## atp5c1 (ATP synthase subunit gamma), Danio rerio [Q5RH26]

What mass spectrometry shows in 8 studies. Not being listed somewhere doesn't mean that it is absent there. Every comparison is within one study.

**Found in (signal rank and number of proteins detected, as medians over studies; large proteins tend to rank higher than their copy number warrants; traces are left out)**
  ventricle  rank 60 of 5000 (1 study)
  atrium  rank 84 of 5300 (1 study)
  larval trunk  rank 150 of 5700 (1 study)
  heart  rank 76 of 1200 (1 study)
  larva  rank 230 of 3700 (2 studies, 180 to 280)
  heart ventricle  rank 120 of 440 (1 study)
  endothelial cells  rank 260 of 2000 (1 study)

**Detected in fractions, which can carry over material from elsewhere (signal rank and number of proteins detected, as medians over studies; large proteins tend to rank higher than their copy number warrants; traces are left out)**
  skeletal muscle, mitochondria  rank 240 of 1100 (1 study)

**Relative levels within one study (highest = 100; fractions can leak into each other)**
  fractions of heart ventricle: whole 100, decellularized extracellular matrix 63, half-decellularized extracellular matrix 45